IDH3B Isocitrate dehydrogenase, Sus scrofa

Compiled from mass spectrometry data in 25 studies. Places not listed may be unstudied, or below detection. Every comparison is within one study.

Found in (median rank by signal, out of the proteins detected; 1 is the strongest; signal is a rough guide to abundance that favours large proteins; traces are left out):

left ventricle; rank 72 of 5000 (1 study)
right ventricle; rank 84 of 5000 (1 study)
left atrium; rank 110 of 5200 (1 study)
right atrium; rank 130 of 5200 (1 study)
heart left ventricle; rank 180 of 2400 (2 studies, 170 to 200)
anterior pituitary cells; rank 310 of 6400 (1 study)
cerebral cortex; rank 350 of 4600 (1 study)
caudate nucleus; rank 370 of 5100 (1 study)
heart; rank 320 of 2400 (1 study)
sperm; rank 280 of 1700 (1 study)
sperm; rank 340 of 1800 (1 study)
longissimus dorsi muscle; rank 690 of 5100 (1 study)
skeletal muscle; rank 450 of 1900 (2 studies, 410 to 490)
jejunum; rank 640 of 3500 (1 study)
granulosa cells; rank 700 of 3700 (2 studies, 470 to 930)
cecum; rank 720 of 3500 (1 study)
ileum; rank 720 of 3300 (1 study)
IPEC-J2 cells (Sus scrofa with Salmonella enterica); rank 600 of 2100 (1 study)
liver; rank 1100 of 5600 (1 study)
kidney; rank 840 of 3300 (1 study)
distal colon; rank 880 of 3200 (1 study)
IPEC-J2 cells; rank 720 of 2000 (1 study)
peripheral blood mononuclear cells; rank 850 of 2800 (1 study)
duodenum; rank 960 of 3500 (1 study)
proximal colon; rank 1000 of 3500 (1 study)
stomach pylorus; rank 950 of 3000 (1 study)
glomerulus; rank 730 of 1400 (1 study)
pancreas; rank 1500 of 6000 (1 study)
fermented sausage (Sus scrofa with Lactococcus lactis); rank 970 of 1900 (1 study)
lung; rank 1500 of 4600 (1 study)
lung lower lobe; rank 1500 of 3200 (1 study)
lung upper lobe; rank 1500 of 2900 (1 study)
artery; rank 1300 of 2100 (1 study)
lung; rank 2800 of 6100 (1 study)
endometrium; rank 2700 of 5100 (1 study)

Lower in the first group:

Duchenne muscular dystrophy model (DMD exon 52 deletion) vs wild type, in skeletal muscle (tibialis cranialis) of 3.5-month-old pigs: 2.2-fold (n=3)